## PA14_31500 (Putative acyl-coenzyme A synthetases/AMP-(Fatty) acid ligases), Pseudomonas aeruginosa

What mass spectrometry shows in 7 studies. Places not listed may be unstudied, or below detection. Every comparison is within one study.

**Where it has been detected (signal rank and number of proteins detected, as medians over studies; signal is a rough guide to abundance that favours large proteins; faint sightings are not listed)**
- pellicle biofilm	no. 740 of 1800 (1 study)
- cultured cells	no. 1300 of 2600 (6 studies, 1000 to 3000)

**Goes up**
- transition to carbon starvation (immediately after switch) vs 48 h nitrogen starvation — Pseudomonas aeruginosa UCBPP-PA14 cells in MOPS minimal medium — 2.2-fold (n=4)
- 24 h carbon starvation (after nitrogen starvation) vs 48 h nitrogen starvation — Pseudomonas aeruginosa UCBPP-PA14 cells in MOPS minimal medium — 2.2-fold (n=4)
- 6 h vs 1 h of growth — Pseudomonas aeruginosa PA14 liquid cultures — 1.9-fold (n=4)
- 10 h vs 1 h of growth — Pseudomonas aeruginosa PA14 liquid cultures — 1.7-fold (n=4)